# Chitinase-3-like protein 1 (CHI3L1) in Canis lupus

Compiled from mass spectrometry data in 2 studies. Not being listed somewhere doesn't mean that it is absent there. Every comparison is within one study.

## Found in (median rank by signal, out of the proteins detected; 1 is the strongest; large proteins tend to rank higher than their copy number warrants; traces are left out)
- cerebrospinal fluid: #140 of 1000 (1 study)
- mammary tumor: #1000 of 2000 (1 study)

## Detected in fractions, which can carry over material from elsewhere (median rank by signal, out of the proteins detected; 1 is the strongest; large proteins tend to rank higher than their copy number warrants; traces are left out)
- cerebrospinal fluid, depleted of abundant proteins: #180 of 1100 (1 study)

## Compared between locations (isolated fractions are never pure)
- SEC fraction 3 (EV-enriched) vs intact CSF, in pooled cerebrospinal fluid from dogs: 8.6× lower (n=3)